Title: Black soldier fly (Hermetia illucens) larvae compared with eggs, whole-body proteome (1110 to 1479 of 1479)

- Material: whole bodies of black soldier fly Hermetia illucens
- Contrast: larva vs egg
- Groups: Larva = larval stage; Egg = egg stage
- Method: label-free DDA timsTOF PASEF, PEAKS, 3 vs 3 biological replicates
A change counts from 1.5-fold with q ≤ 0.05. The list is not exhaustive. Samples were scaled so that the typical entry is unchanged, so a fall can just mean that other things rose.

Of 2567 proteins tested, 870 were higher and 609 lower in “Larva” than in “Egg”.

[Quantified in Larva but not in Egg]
- troponin C (XP_037919095.1)	3/3 replicates
- protein windpipe (XP_037910172.1)	3/3 replicates
- protein spaetzle 5 isoform X3 (XP_037907883.1)	3/3 replicates
- cytochrome P450 6a8-like (XP_037903000.1)	3/3 replicates
- putative sulfiredoxin isoform X2 (XP_037919818.1)	3/3 replicates
- angiotensin-converting enzyme-like (XP_037922761.1)	3/3 replicates
- juvenile hormone epoxide hydrolase 1-like isoform X2 (XP_037917424.1)	3/3 replicates
- alpha-amylase A-like (XP_037914939.1)	3/3 replicates
- lysozyme-like (XP_037916025.1)	3/3 replicates
- enoyl-CoA delta isomerase 1 mitochondrial (XP_037913466.1)	3/3 replicates
- pupal cuticle protein Edg-78E-like (XP_037906623.1)	3/3 replicates
- myosin heavy chain 95F isoform X1 (XP_037909530.1)	3/3 replicates
- trypsin-4-like (XP_037908323.1)	3/3 replicates
- NPC intracellular cholesterol transporter 1 homolog 1b (XP_037920444.1)	3/3 replicates
- cytochrome b5-related protein-like (XP_037913249.1)	3/3 replicates
- trypsin delta-like (XP_037915774.1)	3/3 replicates
- dopamine N-acetyltransferase-like (XP_037906408.1)	3/3 replicates
- heterogeneous nuclear ribonucleoprotein R isoform X10 (XP_037912546.1)	3/3 replicates
- integrin beta-PS isoform X1 (XP_037919076.1)	3/3 replicates
- juvenile hormone epoxide hydrolase 1-like (XP_037927171.1)	3/3 replicates
- zinc carboxypeptidase-like (XP_037913340.1)	3/3 replicates
- apolipoprotein D-like isoform X4 (XP_037915968.1)	3/3 replicates
- probable cytochrome P450 6g2 (XP_037917169.1)	3/3 replicates
- carboxypeptidase B-like (XP_037908086.1)	3/3 replicates
- putative carbonic anhydrase 3 (XP_037913084.1)	3/3 replicates
- probable cytochrome P450 28d1 (XP_037923312.1)	3/3 replicates
- FGGY carbohydrate kinase domain-containing protein (XP_037907072.1)	3/3 replicates
- alpha-actinin sarcomeric isoform X1 (XP_037918288.1)	3/3 replicates
- uncharacterized protein LOC119651733 (XP_037911389.1)	3/3 replicates
- solute carrier family 12 member 4 isoform X3 (XP_037916917.1)	3/3 replicates
- cytochrome P450 CYP12A2-like isoform X2 (XP_037921747.1)	3/3 replicates
- putative uncharacterized protein DDB_G0290521 (XP_037908548.1)	3/3 replicates
- cytochrome P450 4d1-like (XP_037913919.1)	3/3 replicates
- beta-1 3-glucan-binding protein-like (XP_037917583.1)	3/3 replicates
- intracellular protein transport protein USO1 isoform X3 (XP_037908197.1)	3/3 replicates
- probable 2-oxoglutarate dehydrogenase E1 component DHKTD1 homolog mitochondrial (XP_037921993.1)	3/3 replicates
- probable cytochrome P450 6a13 (XP_037902794.1)	3/3 replicates
- acyl-CoA Delta(11) desaturase-like (XP_037919894.1)	3/3 replicates
- HEAT repeat-containing protein 3 (XP_037912412.1)	3/3 replicates
- uncharacterized protein LOC119646797 isoform X3 (XP_037903316.1)	3/3 replicates
- alcohol dehydrogenase 1-like isoform X1 (XP_037915406.1)	3/3 replicates
- guanine nucleotide-binding protein G(q) subunit alpha isoform X3 (XP_037926466.1)	3/3 replicates
- uncharacterized protein LOC119658374 (XP_037921664.1)	3/3 replicates
- brachyurin-like (XP_037907965.1)	3/3 replicates
- U-scoloptoxin(19)-Sm1a (XP_037902788.1)	3/3 replicates
- uncharacterized protein LOC119647283 isoform X2 (XP_037904109.1)	3/3 replicates
- uncharacterized protein LOC119654035 (XP_037915126.1)	3/3 replicates
- glutathione S-transferase 1-like (XP_037907910.1)	3/3 replicates
- hemocytin-like partial (XP_037906150.1)	3/3 replicates
- endocuticle structural glycoprotein SgAbd-1-like (XP_037920041.1)	3/3 replicates
- uncharacterized protein LOC119647739 (XP_037904776.1)	3/3 replicates
- mucin-5AC-like (XP_037920192.1)	3/3 replicates
- tropomyosin-2 isoform X2 (XP_037922244.1)	3/3 replicates
- probable cytochrome P450 6a14 (XP_037902820.1)	3/3 replicates
- hemocyte protein-glutamine gamma-glutamyltransferase-like (XP_037919487.1)	3/3 replicates
- uncharacterized protein LOC119652454 (XP_037912526.1)	3/3 replicates
- collagen alpha-1(I) chain-like isoform X2 (XP_037908773.1)	3/3 replicates
- integrin-linked protein kinase homolog pat-4 (XP_037905519.1)	3/3 replicates
- uncharacterized protein LOC119656655 isoform X3 (XP_037919054.1)	3/3 replicates
- endocuticle structural glycoprotein SgAbd-2-like (XP_037919900.1)	3/3 replicates
- troponin I isoform X13 (XP_037921697.1)	3/3 replicates
- uncharacterized protein LOC119659193 (XP_037923081.1)	3/3 replicates
- cuticle protein 16.5-like (XP_037906140.1)	3/3 replicates
- probable fatty acid-binding protein (XP_037923775.1)	3/3 replicates
- alpha alpha-trehalose-phosphate synthase (XP_037926566.1)	3/3 replicates
- glutathione S-transferase 1-like (XP_037907911.1)	3/3 replicates
- lysozyme 2-like (XP_037916159.1)	3/3 replicates
- serine protease SP24D-like (XP_037914814.1)	3/3 replicates
- probable cytochrome P450 6g2 (XP_037916287.1)	3/3 replicates
- uncharacterized protein LOC119658746 (XP_037922352.1)	3/3 replicates
- ring canal kelch homolog (XP_037921052.1)	3/3 replicates
- lectizyme-like (XP_037902659.1)	3/3 replicates
- ras-like protein 2 (XP_037905051.1)	3/3 replicates
- uncharacterized protein LOC119657882 isoform X2 (XP_037920943.1)	3/3 replicates
- probable isoaspartyl peptidase/L-asparaginase GA20639 (XP_037920940.1)	3/3 replicates
- UDP-glucose 4-epimerase (XP_037916157.1)	3/3 replicates
- brachyurin-like (XP_037905681.1)	3/3 replicates
- galectin-5-like (XP_037916155.1)	3/3 replicates
- probable cytochrome P450 12a4 mitochondrial isoform X6 (XP_037921751.1)	3/3 replicates
- mucin-2-like (XP_037919563.1)	3/3 replicates
- CD63 antigen-like (XP_037911677.1)	3/3 replicates
- transmembrane protease serine 9 (XP_037911642.1)	3/3 replicates
- mucin-2-like (XP_037904500.1)	3/3 replicates
- lysozyme c-1-like (XP_037916231.1)	3/3 replicates
- probable cytochrome P450 308a1 (XP_037903728.1)	3/3 replicates
- 5-hydroxyisourate hydrolase isoform X3 (XP_037920251.1)	3/3 replicates
- alpha-tocopherol transfer protein-like (XP_037926988.1)	3/3 replicates
- peptidoglycan-recognition protein LB-like (XP_037922210.1)	3/3 replicates
- ras suppressor protein 1 (XP_037911094.1)	3/3 replicates
- serine/arginine repetitive matrix protein 2 isoform X5 (XP_037918820.1)	3/3 replicates
- procathepsin L-like (XP_037915957.1)	3/3 replicates
- histone H2A-like (XP_037916694.1)	3/3 replicates
- uncharacterized protein LOC119651480 (XP_037911019.1)	3/3 replicates
- zinc metalloproteinase nas-15-like (XP_037917378.1)	3/3 replicates
- larval cuticle protein A2B-like (XP_037912994.1)	3/3 replicates
- anion exchange protein 3 isoform X6 (XP_037904879.1)	3/3 replicates
- ero1-like protein (XP_037907141.1)	3/3 replicates
- uncharacterized protein LOC119646809 (XP_037903338.1)	3/3 replicates
- major royal jelly protein 1-like isoform X2 (XP_037919812.1)	3/3 replicates
- pupal cuticle protein Edg-78E-like (XP_037920296.1)	3/3 replicates
- esterase B1-like isoform X4 (XP_037916904.1)	3/3 replicates
- protein tyrosine phosphatase type IVA 1 (XP_037912876.1)	3/3 replicates
- trimethyllysine dioxygenase mitochondrial (XP_037906824.1)	3/3 replicates
- alpha-actinin sarcomeric isoform X2 (XP_037918291.1)	3/3 replicates
- ninjurin-2-like isoform X2 (XP_037913385.1)	3/3 replicates
- sphingomyelin phosphodiesterase-like (XP_037920980.1)	3/3 replicates
- uncharacterized protein LOC119647283 isoform X1 (XP_037904108.1)	3/3 replicates
- uncharacterized protein LOC119656824 isoform X1 (XP_037919393.1)	3/3 replicates
- 1 5-anhydro-D-fructose reductase-like isoform X3 (XP_037907672.1)	3/3 replicates
- uncharacterized protein LOC119659040 (XP_037922868.1)	3/3 replicates
- pancreatic triacylglycerol lipase-like (XP_037902711.1)	3/3 replicates
- probable cytochrome P450 12d1 proximal mitochondrial isoform X5 (XP_037921750.1)	3/3 replicates
- glucose dehydrogenase (XP_037923603.1)	3/3 replicates
- trypsin beta-like (XP_037917324.1)	3/3 replicates
- pupal cuticle protein Edg-78E-like (XP_037919970.1)	3/3 replicates
- myosin heavy chain muscle isoform X7 (XP_037909701.1)	3/3 replicates
- ubiquitin-like modifier-activating enzyme ATG7 (XP_037923075.1)	3/3 replicates
- larval cuticle protein A2B-like (XP_037913000.1)	3/3 replicates
- pupal cuticle protein 27 isoform X3 (XP_037902687.1)	3/3 replicates
- histone-lysine N-methyltransferase H3 lysine-79 specific-like (XP_037919578.1)	3/3 replicates
- kynurenine formamidase-like isoform X2 (XP_037910103.1)	3/3 replicates
- retinol dehydrogenase 14 (XP_037913133.1)	3/3 replicates
- probable multidrug resistance-associated protein lethal(2)03659 isoform X2 (XP_037910919.1)	3/3 replicates
- galectin-4-like (XP_037915817.1)	3/3 replicates
- cell wall protein DAN4 isoform X2 (XP_037920314.1)	3/3 replicates
- probable low-specificity L-threonine aldolase 2 (XP_037912890.1)	3/3 replicates
- transcriptional activator protein Pur-beta isoform X1 (XP_037925992.1)	3/3 replicates
- probable cytochrome P450 12a5 mitochondrial (XP_037902534.1)	3/3 replicates
- zinc carboxypeptidase-like (XP_037912917.1)	3/3 replicates
- glucose dehydrogenase (XP_037917078.1)	3/3 replicates
- insulin-like growth factor-binding protein complex acid labile subunit (XP_037907390.1)	3/3 replicates
- protein spaetzle-like isoform X1 (XP_037921544.1)	3/3 replicates
- protein windbeutel (XP_037925889.1)	3/3 replicates
- mitochondrial import receptor subunit TOM22 homolog isoform X2 (XP_037907481.1)	3/3 replicates
- senecionine N-oxygenase-like (XP_037917209.1)	3/3 replicates
- carboxylesterase 5A (XP_037904223.1)	3/3 replicates
- alpha-N-acetylglucosaminidase (XP_037905996.1)	3/3 replicates
- juvenile hormone epoxide hydrolase 1-like (XP_037903010.1)	3/3 replicates
- cuticle protein 16.5-like (XP_037906481.1)	3/3 replicates
- sodium/potassium-transporting ATPase subunit beta-1 (XP_037910334.1)	3/3 replicates
- telomere length regulation protein TEL2 homolog isoform X3 (XP_037921783.1)	3/3 replicates
- uncharacterized protein LOC119651398 (XP_037910913.1)	3/3 replicates
- uncharacterized protein LOC119646997 isoform X2 (XP_037903649.1)	3/3 replicates
- putative defense protein 2 (XP_037910738.1)	3/3 replicates
- flotillin-2 isoform X2 (XP_037917993.1)	3/3 replicates
- mannose-6-phosphate isomerase (XP_037911287.1)	3/3 replicates
- beta-1 3-glucan-binding protein-like isoform X2 (XP_037916058.1)	3/3 replicates
- uncharacterized protein LOC119658958 (XP_037922759.1)	3/3 replicates
- protein spaetzle-like isoform X3 (XP_037921546.1)	3/3 replicates
- alpha-tocopherol transfer protein-like isoform X2 (XP_037909600.1)	3/3 replicates
- uncharacterized protein LOC119647691 (XP_037904703.1)	3/3 replicates
- uncharacterized protein LOC119652126 (XP_037911994.1)	3/3 replicates
- zinc carboxypeptidase-like (XP_037912898.1)	3/3 replicates
- aldo-keto reductase family 1 member B1-like (XP_037907675.1)	3/3 replicates
- UDP-glucosyltransferase 2-like (XP_037916715.1)	3/3 replicates
- putative E3 ubiquitin-protein ligase LIN (XP_037910991.1)	3/3 replicates
- uncharacterized protein LOC119659389 (XP_037923378.1)	3/3 replicates
- lysozyme 1-like (XP_037916608.1)	3/3 replicates
- protein yellow-like (XP_037913315.1)	3/3 replicates
- protein G12-like (XP_037911997.1)	3/3 replicates
- uncharacterized protein LOC119653077 (XP_037913493.1)	3/3 replicates
- cuticle protein 21-like (XP_037912986.1)	3/3 replicates
- integumentary mucin C.1-like (XP_037920180.1)	3/3 replicates
- annulin (XP_037912573.1)	3/3 replicates
- transmembrane protease serine 9-like (XP_037906232.1)	3/3 replicates
- reticulon-1 isoform X2 (XP_037914722.1)	3/3 replicates
- mucin-3A-like (XP_037923714.1)	3/3 replicates
- uncharacterized protein LOC119646773 (XP_037903287.1)	3/3 replicates
- cytochrome P450 9e2-like (XP_037912724.1)	3/3 replicates
- dnaJ protein homolog 1 (XP_037909809.1)	3/3 replicates
- crustapain-like (XP_037916428.1)	3/3 replicates
- 1 5-anhydro-D-fructose reductase-like (XP_037907682.1)	3/3 replicates
- beta-1 3-glucan-binding protein-like (XP_037915938.1)	3/3 replicates
- protein RRP5 homolog (XP_037923453.1)	3/3 replicates
- uncharacterized protein LOC119651572 (XP_037911135.1)	3/3 replicates
- zinc metalloproteinase nas-6-like isoform X2 (XP_037917367.1)	3/3 replicates
- probable salivary secreted peptide (XP_037924358.1)	3/3 replicates
- UDP-glycosyltransferase UGT5-like isoform X1 (XP_037902744.1)	3/3 replicates
- neprilysin-4-like (XP_037918895.1)	3/3 replicates
- peptide methionine sulfoxide reductase isoform X3 (XP_037904576.1)	3/3 replicates
- probable cytochrome P450 6a23 (XP_037913011.1)	3/3 replicates
- RING finger protein nhl-1 isoform X3 (XP_037904863.1)	3/3 replicates
- probable fatty acid-binding protein (XP_037923802.1)	3/3 replicates
- early nodulin-75-like (XP_037908574.1)	3/3 replicates
- uncharacterized protein LOC119660093 (XP_037924398.1)	3/3 replicates
- cytochrome P450 6A1-like (XP_037903064.1)	3/3 replicates
- uveal autoantigen with coiled-coil domains and ankyrin repeats protein (XP_037911734.1)	3/3 replicates
- bax inhibitor 1 (XP_037905850.1)	3/3 replicates
- glutamate dehydrogenase mitochondrial isoform X1 (XP_037918804.1)	3/3 replicates
- cytochrome P450 CYP12A2-like isoform X1 (XP_037921746.1)	3/3 replicates
- uncharacterized protein LOC119656823 isoform X2 (XP_037919392.1)	3/3 replicates
- uncharacterized protein LOC119661216 (XP_037926368.1)	3/3 replicates
- uncharacterized protein LOC119657119 (XP_037919807.1)	3/3 replicates
- aldo-keto reductase family 1 member A1 (XP_037913646.1)	3/3 replicates
- uncharacterized protein LOC119657434 isoform X1 (XP_037920265.1)	3/3 replicates
- probable cytochrome P450 28d1 (XP_037922904.1)	3/3 replicates
- cytochrome P450 6A1-like (XP_037925635.1)	3/3 replicates
- protein henna (XP_037907605.1)	3/3 replicates
- xanthine dehydrogenase (XP_037918719.1)	3/3 replicates
- uncharacterized protein LOC119660430 (XP_037924908.1)	3/3 replicates
- uncharacterized protein LOC119648284 (XP_037905868.1)	3/3 replicates
- glycine N-methyltransferase-like (XP_037924817.1)	3/3 replicates
- cytochrome P450 4g1-like (XP_037920289.1)	3/3 replicates
- probable cytochrome P450 6a14 (XP_037903262.1)	3/3 replicates
- esterase E4-like (XP_037918329.1)	3/3 replicates
- uncharacterized protein LOC119658957 (XP_037922758.1)	3/3 replicates
- probable cytochrome P450 12a4 mitochondrial (XP_037921661.1)	3/3 replicates
- major royal jelly protein 1 (XP_037920350.1)	3/3 replicates
- uncharacterized protein LOC119657042 (XP_037919723.1)	3/3 replicates
- uncharacterized protein LOC119660196 (XP_037924544.1)	3/3 replicates
- myrosinase 1-like (XP_037919937.1)	3/3 replicates
- glycerol-3-phosphate dehydrogenase mitochondrial isoform X2 (XP_037915613.1)	3/3 replicates
- thioredoxin domain-containing protein 5 homolog isoform X2 (XP_037919439.1)	3/3 replicates
- reticulon-1-A isoform X5 (XP_037914747.1)	3/3 replicates
- farnesol dehydrogenase-like (XP_037913899.1)	3/3 replicates
- uncharacterized protein LOC119652140 (XP_037912008.1)	3/3 replicates
- uncharacterized protein LOC119658747 (XP_037922357.1)	3/3 replicates
- endoplasmic reticulum metallopeptidase 1-like (XP_037902503.1)	3/3 replicates
- integrin alpha-PS1 isoform X2 (XP_037919251.1)	3/3 replicates
- contactin-associated protein-like 2 isoform X2 (XP_037904510.1)	3/3 replicates
- carboxypeptidase B-like (XP_037921931.1)	3/3 replicates
- uncharacterized protein LOC119657194 (XP_037919926.1)	3/3 replicates
- larval cuticle protein 1-like (XP_037923132.1)	3/3 replicates
- uncharacterized protein LOC119658740 (XP_037922342.1)	3/3 replicates
- uncharacterized protein LOC119661726 (XP_037927119.1)	3/3 replicates
- uncharacterized protein LOC119656825 (XP_037919397.1)	3/3 replicates
- facilitated trehalose transporter Tret1 (XP_037913131.1)	3/3 replicates
- pancreatic triacylglycerol lipase-like (XP_037903383.1)	3/3 replicates
- chymotrypsin BI-like (XP_037907893.1)	3/3 replicates
- serine protease 7-like isoform X2 (XP_037913263.1)	3/3 replicates
- IST1 homolog isoform X7 (XP_037905324.1)	3/3 replicates
- UDP-glycosyltransferase UGT5-like (XP_037908607.1)	3/3 replicates
- putative cystathionine gamma-lyase 2 (XP_037920407.1)	3/3 replicates
- N-acetyl-D-glucosamine kinase (XP_037909928.1)	3/3 replicates
- cytochrome P450 4d2-like (XP_037918306.1)	3/3 replicates
- uncharacterized protein LOC119657261 (XP_037920018.1)	3/3 replicates
- protein takeout-like (XP_037924473.1)	3/3 replicates
- uncharacterized protein LOC119652781 isoform X3 (XP_037913024.1)	3/3 replicates
- prion-like-(Q/N-rich) domain-bearing protein 25 (XP_037913424.1)	3/3 replicates
- alkyldihydroxyacetonephosphate synthase (XP_037912181.1)	3/3 replicates
- low-density lipoprotein receptor-related protein 1 isoform X2 (XP_037918718.1)	3/3 replicates
- FERM ARHGEF and pleckstrin domain-containing protein 1-like isoform X2 (XP_037923278.1)	3/3 replicates
- facilitated trehalose transporter Tret1-like (XP_037917593.1)	3/3 replicates
- 'protein I''m not dead yet (XP_037904994.1)	3/3 replicates
- N-acetylgalactosamine kinase (XP_037906547.1)	3/3 replicates
- mitogen-activated protein kinase ERK-A isoform X3 (XP_037911420.1)	3/3 replicates
- alpha-amylase-related protein-like (XP_037915006.1)	3/3 replicates
- glycine-rich cell wall structural protein-like (XP_037919739.1)	3/3 replicates
- probable cytochrome P450 6a20 (XP_037903427.1)	3/3 replicates
- uncharacterized protein LOC119654651 (XP_037916067.1)	3/3 replicates
- trypsin delta-like (XP_037914712.1)	3/3 replicates
- ctenidin-1-like (XP_037920322.1)	3/3 replicates
- venom serine protease Bi-VSP (XP_037906654.1)	3/3 replicates
- farnesol dehydrogenase-like (XP_037916517.1)	3/3 replicates
- glycerol-3-phosphate dehydrogenase mitochondrial isoform X1 (XP_037915612.1)	3/3 replicates
- uncharacterized protein LOC119659708 (XP_037923889.1)	3/3 replicates
- probable cytochrome P450 6a23 (XP_037912886.1)	3/3 replicates
- glutathione S-transferase 1-like (XP_037906494.1)	3/3 replicates
- uncharacterized protein LOC119657256 (XP_037920012.1)	3/3 replicates
- uncharacterized protein LOC119651661 (XP_037911277.1)	3/3 replicates
- UDP-glycosyltransferase UGT5 (XP_037906512.1)	3/3 replicates
- troponin I isoform X14 (XP_037921698.1)	3/3 replicates
- coiled-coil domain-containing protein 115 (XP_037923241.1)	3/3 replicates
- phenoloxidase 2-like (XP_037923457.1)	3/3 replicates
- uncharacterized protein LOC119656766 (XP_037919275.1)	3/3 replicates
- cystathionine beta-synthase-like protein (XP_037919183.1)	3/3 replicates
- uncharacterized protein LOC119648361 (XP_037906004.1)	3/3 replicates
- uncharacterized protein LOC119661503 partial (XP_037926798.1)	3/3 replicates
- uncharacterized protein LOC119658176 (XP_037921371.1)	3/3 replicates
- phospholipid scramblase 1 isoform X2 (XP_037924727.1)	3/3 replicates
- glutathione S-transferase 1-like (XP_037906495.1)	3/3 replicates
- glutathione hydrolase 1 proenzyme (XP_037921610.1)	3/3 replicates
- lysozyme 2-like (XP_037916627.1)	3/3 replicates
- F-box/LRR-repeat protein 7 isoform X2 (XP_037921592.1)	3/3 replicates
- polyadenylate-binding protein-interacting protein 1 isoform X4 (XP_037915927.1)	3/3 replicates
- cytochrome P450 4g15-like (XP_037920043.1)	3/3 replicates
- cubilin homolog (XP_037918254.1)	3/3 replicates
- coatomer subunit alpha isoform X1 (XP_037915458.1)	3/3 replicates
- myb-binding protein 1A (XP_037916765.1)	3/3 replicates
- probable cytochrome P450 6a21 (XP_037926660.1)	3/3 replicates
- glutamyl aminopeptidase-like isoform X2 (XP_037910150.1)	3/3 replicates
- E3 ubiquitin-protein ligase hyd isoform X8 (XP_037923286.1)	3/3 replicates
- fibrous sheath CABYR-binding protein (XP_037907022.1)	3/3 replicates
- probable cytochrome P450 6a21 (XP_037903319.1)	3/3 replicates
- reticulon-1-A isoform X6 (XP_037914763.1)	3/3 replicates
- uncharacterized protein LOC119660351 isoform X1 (XP_037924777.1)	3/3 replicates
- uncharacterized protein LOC119653574 isoform X7 (XP_037914242.1)	3/3 replicates
- protein G12-like (XP_037912000.1)	3/3 replicates
- carboxypeptidase B-like (XP_037921933.1)	3/3 replicates
- mitochondrial pyruvate carrier 2-like isoform X2 (XP_037923384.1)	3/3 replicates
- zinc metalloproteinase nas-6-like isoform X3 (XP_037917368.1)	3/3 replicates
- probable cytochrome P450 6a14 isoform X1 (XP_037904182.1)	3/3 replicates
- phenoloxidase-activating factor 2-like (XP_037915765.1)	3/3 replicates
- probable multidrug resistance-associated protein lethal(2)03659 isoform X3 (XP_037922724.1)	3/3 replicates
- glutactin-like isoform X3 (XP_037904291.1)	3/3 replicates
- farnesol dehydrogenase-like (XP_037924291.1)	3/3 replicates
- trypsin delta-like (XP_037917839.1)	3/3 replicates
- trypsin delta-like (XP_037916206.1)	3/3 replicates
- cytochrome P450 4d1-like (XP_037922475.1)	3/3 replicates
- recombination repair protein 1 isoform X2 (XP_037910604.1)	3/3 replicates
- uncharacterized protein LOC119652601 isoform X3 (XP_037912760.1)	3/3 replicates
- uncharacterized protein LOC119658620 (XP_037922040.1)	3/3 replicates
- putative cystathionine gamma-lyase 2 (XP_037920406.1)	3/3 replicates
- rab3 GTPase-activating protein regulatory subunit isoform X2 (XP_037919431.1)	3/3 replicates
- peroxisomal acyl-coenzyme A oxidase 3 (XP_037912015.1)	3/3 replicates
- larval cuticle protein A2B-like (XP_037912999.1)	3/3 replicates
- serine/threonine-protein phosphatase 2A 56 kDa regulatory subunit gamma isoform isoform X7 (XP_037922995.1)	3/3 replicates
- alpha-tocopherol transfer protein-like (XP_037917405.1)	3/3 replicates
- probable cytochrome P450 9f2 isoform X2 (XP_037910854.1)	3/3 replicates
- probable cytochrome P450 6a14 (XP_037903256.1)	3/3 replicates
- cuticle protein 18.7 (XP_037912664.1)	3/3 replicates
- T-complex protein 11-like protein 1 isoform X2 (XP_037920173.1)	3/3 replicates
- protein stunted isoform X2 (XP_037921702.1)	3/3 replicates
- zinc metalloproteinase nas-6-like isoform X1 (XP_037917366.1)	3/3 replicates
- probable chitinase 2 (XP_037907298.1)	3/3 replicates

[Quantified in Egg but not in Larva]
- adrenodoxin-like protein 1 mitochondrial (XP_037907060.1)	3/3 replicates
- uncharacterized protein LOC119659847 (XP_037924072.1)	3/3 replicates
- telomere-associated protein RIF1 (XP_037916351.1)	3/3 replicates
- DENN domain-containing protein Crag isoform X1 (XP_037914737.1)	3/3 replicates
- cullin-5 (XP_037924306.1)	3/3 replicates
- uncharacterized protein LOC119651631 (XP_037911224.1)	3/3 replicates
- activating transcription factor 7-interacting protein 1 (XP_037906607.1)	3/3 replicates
- DNA mismatch repair protein spellchecker 1 (XP_037908682.1)	3/3 replicates
- serine-rich adhesin for platelets isoform X2 (XP_037918170.1)	3/3 replicates
- nuclear pore complex protein Nup214 (XP_037908474.1)	3/3 replicates
- myotubularin-related protein 10-B (XP_037923796.1)	3/3 replicates
- cyclin-dependent kinases regulatory subunit (XP_037913732.1)	3/3 replicates
- 'pyridoxine/pyridoxamine 5''-phosphate oxidase-like (XP_037924033.1)	3/3 replicates
- CCR4-NOT transcription complex subunit 3 isoform X2 (XP_037910367.1)	3/3 replicates
- uncharacterized protein LOC119648139 (XP_037905613.1)	3/3 replicates
- uncharacterized protein LOC119653244 isoform X2 (XP_037913773.1)	3/3 replicates
- uncharacterized protein LOC119647416 isoform X2 (XP_037904229.1)	3/3 replicates
- uncharacterized protein LOC119660521 (XP_037925070.1)	3/3 replicates
- NAD-dependent histone deacetylase sirtuin-1-like (XP_037926161.1)	3/3 replicates
- sm-like protein LSM4 (XP_037911421.1)	3/3 replicates
- chitotriosidase-1-like (XP_037921479.1)	3/3 replicates
- serrate RNA effector molecule homolog isoform X1 (XP_037918597.1)	3/3 replicates
- polyribonucleotide nucleotidyltransferase 1 mitochondrial (XP_037912903.1)	3/3 replicates
- formylglycine-generating enzyme (XP_037910531.1)	3/3 replicates
- nuclear pore complex protein Nup75 (XP_037917959.1)	3/3 replicates
- cytoplasmic protein NCK1 (XP_037926956.1)	3/3 replicates
- gram-negative bacteria-binding protein 3-like (XP_037908504.1)	3/3 replicates
- thioredoxin domain-containing protein 9 (XP_037913780.1)	3/3 replicates
- influenza virus NS1A-binding protein homolog isoform X1 (XP_037916145.1)	3/3 replicates
- zinc finger protein on ecdysone puffs (XP_037905742.1)	3/3 replicates
- protein abnormal spindle (XP_037911256.1)	3/3 replicates
- stress-activated protein kinase JNK isoform X1 (XP_037904033.1)	3/3 replicates
- zinc finger protein swm (XP_037923341.1)	3/3 replicates
- mini-chromosome maintenance complex-binding protein (XP_037908654.1)	3/3 replicates
- tryptophan--tRNA ligase mitochondrial (XP_037908440.1)	3/3 replicates
- protein mago nashi (XP_037915863.1)	3/3 replicates
- 28S ribosomal protein S18b mitochondrial (XP_037905478.1)	3/3 replicates
- NADH dehydrogenase [ubiquinone] 1 beta subcomplex subunit 8 mitochondrial (XP_037916802.1)	3/3 replicates
- E3 ubiquitin-protein ligase Bre1 (XP_037906695.1)	3/3 replicates
- E3 ubiquitin-protein ligase TRIP12 isoform X3 (XP_037922680.1)	3/3 replicates
- insulin-like receptor isoform X2 (XP_037913549.1)	3/3 replicates
- MKI67 FHA domain-interacting nucleolar phosphoprotein (XP_037913028.1)	3/3 replicates
- peptidyl-prolyl cis-trans isomerase NIMA-interacting 4 (XP_037923569.1)	3/3 replicates
- golgin-84 (XP_037922784.1)	3/3 replicates
- synaptosomal-associated protein 25 isoform X2 (XP_037912929.1)	3/3 replicates
- histone H1A sperm-like (XP_037905449.1)	3/3 replicates
- E3 ubiquitin-protein transferase MAEA (XP_037913058.1)	3/3 replicates
- putative GPI-anchor transamidase (XP_037916006.1)	3/3 replicates
- protein Smaug (XP_037906373.1)	3/3 replicates
- protein DPCD (XP_037915640.1)	3/3 replicates
- protein argonaute-3 (XP_037925954.1)	3/3 replicates
- splicing factor 3B subunit 3 (XP_037905457.1)	3/3 replicates
- cyclin-dependent kinase 7 (XP_037914096.1)	3/3 replicates
- FGFR1 oncogene partner 2 homolog (XP_037908074.1)	3/3 replicates
- glucose dehydrogenase (XP_037916088.1)	3/3 replicates